Napg Gamma-soluble NSF attachment protein in Mus musculus [Q9CWZ7] (entries 1 to 184 of 368)

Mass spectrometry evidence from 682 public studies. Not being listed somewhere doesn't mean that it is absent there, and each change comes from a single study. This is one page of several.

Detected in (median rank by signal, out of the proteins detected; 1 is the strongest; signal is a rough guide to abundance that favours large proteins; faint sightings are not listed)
prefrontal cortex  no. 210 of 5600 (4 studies, 160 to 280)
cultured hippocampal neurons  no. 230 of 4400 (1 study)
frontal cortex  no. 230 of 4200 (3 studies, 220 to 340)
ventral tegmental area  no. 200 of 3200 (1 study)
corpus callosum  no. 280 of 5100 (2 studies, 190 to 370)
striatum  no. 310 of 4700 (11 studies, middle half 270 to 340)
midbrain  no. 320 of 5100 (1 study)
thalamus  no. 330 of 5200 (2 studies, 310 to 360)
hippocampus  no. 290 of 4000 (49 studies, middle half 260 to 380)
cerebral cortex  no. 320 of 4500 (15 studies, middle half 250 to 570)
brain  no. 340 of 4400 (47 studies, middle half 260 to 450)
primary neurons  no. 500 of 9200 (1 study)
nucleus accumbens  no. 220 of 1700 (4 studies, 180 to 330)
motor cortex  no. 240 of 2100 (1 study)
Purkinje cells  no. 280 of 2600 (1 study)
hypothalamus  no. 340 of 3900 (9 studies, middle half 320 to 550)
hippocampal neurons  no. 490 of 7300 (2 studies, 320 to 670)
olfactory bulb  no. 380 of 3600 (3 studies, 290 to 530)
cortex  no. 380 of 3400 (4 studies, 190 to 680)
cerebellum  no. 390 of 3500 (12 studies, middle half 340 to 910)
hippocampal CA pyramidal cell layer  no. 440 of 3800 (1 study)
spinal cord  no. 420 of 3300 (6 studies, 230 to 820)
forebrain excitatory neurons  no. 520 of 4700 (1 study)
mixed forebrain culture  no. 460 of 3300 (1 study)
medial forebrain bundle  no. 310 of 1500 (1 study)
neural retina  no. 640 of 6200 (2 studies, 500 to 790)
caudate putamen  no. 340 of 1500 (1 study)
peripheral nerve  no. 480 of 2900 (1 study)
liver-recruited macrophages  no. 610 of 4600 (1 study)
colon epithelium (Mus musculus with Citrobacter rodentium)  no. 720 of 6300 (1 study)
ventral mesencephalon  no. 350 of 1500 (1 study)
brainstem  no. 660 of 5000 (2 studies, 540 to 790)
forebrain  no. 650 of 4700 (2 studies, 250 to 1100)
dentate gyrus granule cell layer  no. 600 of 3700 (1 study)
liver sinusoidal endothelial cells  no. 800 of 6500 (1 study)
dentate gyrus  no. 640 of 3800 (2 studies, 360 to 910)
mast cells  no. 840 of 6600 (1 study)
medial prefrontal cortex  no. 540 of 2400 (1 study)
retina  no. 700 of 3800 (14 studies, middle half 470 to 840)
sciatic nerve  no. 880 of 5500 (6 studies, 470 to 1800)
splenic red pulp macrophages  no. 970 of 6400 (1 study)
dorsal root ganglion  no. 1100 of 7900 (3 studies, 940 to 1200)
circle of Willis  no. 790 of 4000 (1 study)
Hoxb8-derived macrophages  no. 910 of 5100 (2 studies, 620 to 1200)
glomeruli  no. 1300 of 9700 (1 study)
muscle-tendon junction  no. 790 of 3400 (1 study)
pancreatic islets  no. 1000 of 5700 (6 studies, 700 to 1500)
cortical neurons  no. 1000 of 5200 (8 studies, middle half 630 to 1300)
gonadal adipose tissue  no. 1100 of 6400 (1 study)
MH22a cells  no. 1100 of 6300 (1 study)
pancreatic cancer organoids  no. 1100 of 5100 (1 study)
intestine  no. 1300 of 7600 (3 studies, 930 to 2100)
macrophages  no. 1100 of 5500 (2 studies, 650 to 1600)
cerebral microvessels  no. 740 of 2300 (1 study)
fibroblasts  no. 1400 of 7900 (1 study)
cortico-hippocampal neurons  no. 970 of 3800 (1 study)
gonadal white adipocytes  no. 1400 of 7600 (1 study)
muscle  no. 930 of 3500 (1 study)
large intestine  no. 1400 of 7300 (1 study)
NSC-34 cells  no. 1300 of 6300 (1 study)
cultured microglia  no. 1400 of 7000 (1 study)
hepatocytes  no. 1400 of 6600 (3 studies, 360 to 2600)
lung fibroblasts  no. 1400 of 7100 (1 study)
epididymal white adipose tissue  no. 1200 of 4800 (5 studies, 840 to 1900)
spermatocytes  no. 1500 of 7000 (1 study)
subcutaneous white adipose tissue  no. 1400 of 6100 (3 studies, 1100 to 2300)
N9 microglia  no. 1400 of 6300 (1 study)
Neuro-2a cells  no. 1500 of 6900 (3 studies, 720 to 2500)
alveolar type 2 cells  no. 1100 of 3700 (1 study)
lung neutrophils  no. 1200 of 4000 (2 studies, 1100 to 1200)
astrocytes  no. 1500 of 6800 (2 studies, 890 to 2100)
primary hepatocytes  no. 1300 of 4900 (2 studies, 640 to 2000)
hippocampal slice culture  no. 790 of 1800 (1 study)
pancreas  no. 1600 of 7000 (3 studies, 1400 to 1600)
B16 cells  no. 1400 of 5600 (1 study)
pancreatic beta cells  no. 1000 of 2700 (2 studies, 200 to 1800)
femur  no. 1500 of 6200 (1 study)
immortalized bone marrow-derived macrophages  no. 1300 of 4400 (5 studies, 660 to 3100)
kidney glomerulus  no. 1800 of 8800 (1 study)
glomerulus  no. 1400 of 5100 (4 studies, 910 to 2300)
cortical astrocytes  no. 1600 of 6500 (1 study)
sublingual gland  no. 1200 of 3900 (1 study)
submandibular gland  no. 1200 of 3900 (1 study)
cone photoreceptors  no. 680 of 1100 (1 study)
hepatoma cells  no. 1900 of 8600 (1 study)
thymus  no. 1800 of 7800 (3 studies, 1800 to 2200)
preosteoclasts  no. 1500 of 5600 (1 study)
T-cell blasts  no. 1300 of 4100 (1 study)
rod photoreceptors  no. 670 of 1100 (1 study)
colon epithelial cells  no. 1600 of 5800 (4 studies, 1100 to 2500)
renal proximal tubule cells  no. 940 of 2000 (1 study)
Th17 cells  no. 1600 of 6000 (1 study)
round spermatids  no. 1600 of 6100 (2 studies, 1300 to 1900)
tendon  no. 1300 of 3600 (1 study)
orthotopic ovarian tumor  no. 640 of 930 (1 study)
neuroblastoma tumor  no. 1900 of 8200 (2 studies, 1600 to 2200)
microglia  no. 1600 of 6000 (9 studies, middle half 1300 to 2000)
pluripotent stem cells  no. 1800 of 7000 (1 study)
pelvis  no. 1700 of 6100 (1 study)
ML-1 cells  no. 1800 of 7000 (1 study)
lymph node T cells  no. 1900 of 7000 (1 study)
cortical neurons (Mus musculus with West Nile virus)  no. 1600 of 4800 (1 study)
RAW264.7 cells (Mus musculus with Streptococcus suis)  no. 1200 of 2800 (1 study)
visceral adipose tissue  no. 1800 of 6300 (2 studies, 1200 to 2300)
GT1-7 cells  no. 1400 of 3700 (1 study)
forearm bone  no. 1800 of 6400 (1 study)
spleen  no. 1800 of 6600 (11 studies, middle half 1700 to 2200)
lung  no. 1700 of 5700 (19 studies, middle half 1500 to 2200)
skin fibroblasts  no. 1700 of 5400 (1 study)
peritoneal mast cells  no. 1600 of 4700 (1 study)
bone marrow-derived macrophages  no. 1400 of 3600 (13 studies, middle half 930 to 1500)
small intestine  no. 1800 of 6000 (2 studies, 1600 to 2100)
lens  no. 1300 of 3100 (2 studies, 1200 to 1400)
Hepa 1-6 cells  no. 1900 of 6100 (2 studies, 1800 to 1900)
paw skin  no. 2000 of 6900 (2 studies, 1900 to 2000)
RAW264.7 cells  no. 1700 of 4900 (5 studies, 550 to 2000)
podocytes  no. 1800 of 5500 (2 studies, 1500 to 2000)
kidney  no. 1700 of 5200 (19 studies, middle half 1300 to 2100)
B cells  no. 1900 of 6000 (3 studies, 1300 to 2900)
MutuDC cells  no. 2000 of 6400 (1 study)
subcutaneous adipose tissue  no. 1900 of 6200 (2 studies, 1600 to 2200)
testis  no. 1900 of 5500 (8 studies, middle half 1500 to 2000)
suprachiasmatic nucleus  no. 970 of 1500 (1 study)
embryo head  no. 2200 of 7400 (1 study)
prostate  no. 1400 of 3100 (2 studies)
brain endothelial cells  no. 1700 of 4300 (5 studies, 1500 to 1900)
peritoneal exudate cells  no. 1800 of 4700 (1 study)
naive CD4+ T cells  no. 1600 of 3800 (1 study)
Paneth cells  no. 1800 of 4600 (1 study)
peritoneal macrophages  no. 2200 of 6800 (1 study)
alveolar macrophages  no. 1700 of 4000 (1 study)
stomach  no. 2300 of 7700 (3 studies, 1400 to 2500)
diaphragm  no. 2100 of 6100 (1 study)
mesangial cells  no. 1600 of 3500 (1 study)
soleus muscle  no. 1800 of 4800 (5 studies, 1100 to 2000)
Paneth cells (Mus musculus with Salmonella enterica)  no. 1800 of 4600 (1 study)
small intestine epithelium  no. 1700 of 4200 (2 studies, 1400 to 2100)
skeletal muscle  no. 1600 of 3700 (11 studies, middle half 1100 to 1800)
gastric epithelial cells  no. 1800 of 4400 (1 study)
reticulocytes  no. 1200 of 2000 (1 study)
intestinal crypts  no. 1700 of 3800 (2 studies, 1200 to 2100)
gastrocnemius muscle  no. 1600 of 3400 (5 studies, 850 to 2100)
bone marrow neutrophils  no. 1700 of 4000 (3 studies, 1200 to 1800)
E0771 cells  no. 2100 of 6000 (1 study)
spermatogonia  no. 2100 of 5900 (2 studies, 1900 to 2300)
mini-oocytes  no. 2100 of 6000 (1 study)
cecal submucosal edema  no. 1200 of 2100 (1 study)
Th2 cells  no. 2300 of 7200 (2 studies, 1800 to 2800)
CGR8 cells  no. 2100 of 6000 (1 study)
immortalized macrophages  no. 1600 of 3400 (2 studies, 1200 to 2100)
aorta  no. 1900 of 4400 (3 studies, 1600 to 2100)
calvarial osteoblasts  no. 2000 of 4800 (1 study)
1-cell embryo  no. 1400 of 2500 (1 study)
distal colon  no. 2200 of 6000 (1 study)
pulmonary artery smooth muscle cells  no. 1300 of 2200 (1 study)
cortical cultures (Mus musculus with Human alphaherpesvirus 1)  no. 1800 of 4100 (1 study)
lens fiber cells  no. 1400 of 2300 (1 study)
B16-F10 cells  no. 2500 of 7400 (1 study)
marginal zone B cells  no. 2000 of 4900 (1 study)
splenic marginal zone B cells  no. 2000 of 4900 (1 study)
proximal colon  no. 2200 of 5900 (1 study)
mIMCD-3 cells  no. 2100 of 5100 (2 studies, 1900 to 2200)
embryonic cerebral cortex  no. 2300 of 6200 (2 studies, 1500 to 3000)
KPK cells  no. 1800 of 3700 (1 study)
late 2-cell embryo  no. 2100 of 5200 (2 studies, 2000 to 2200)
jejunum  no. 2100 of 5400 (3 studies, 1700 to 2200)
BV-2 cells  no. 2300 of 6100 (4 studies, 1600 to 2600)
bone marrow  no. 2600 of 7600 (2 studies, 2300 to 2800)
colon  no. 2000 of 4800 (7 studies, 1700 to 2400)
late 1-cell embryo  no. 2100 of 5200 (2 studies, 2100 to 2200)
quadriceps muscle  no. 1700 of 3100 (3 studies, 1300 to 2000)
cortical thymic epithelial cells  no. 1600 of 2900 (1 study)
liver  no. 2100 of 5100 (72 studies, middle half 1400 to 2600)
CD8+ T cells  no. 2400 of 6700 (12 studies, middle half 1900 to 2900)
embryonic fibroblasts  no. 2400 of 6400 (21 studies, middle half 2200 to 3000)
oocytes  no. 1800 of 3600 (4 studies, 610 to 2400)
pericytes  no. 2100 of 5000 (1 study)
spleen T cells  no. 1700 of 3300 (1 study)
tibialis anterior muscle  no. 1500 of 2400 (2 studies, 980 to 2000)
sperm  no. 2000 of 4600 (2 studies, 1800 to 2300)
primary myoblasts  no. 2300 of 6000 (1 study)
T cells  no. 2400 of 6100 (3 studies, 1500 to 2400)
oocytes and preimplantation embryos  no. 1600 of 2600 (1 study)
C2C12 myotubes  no. 1900 of 3800 (3 studies, 1900 to 2000)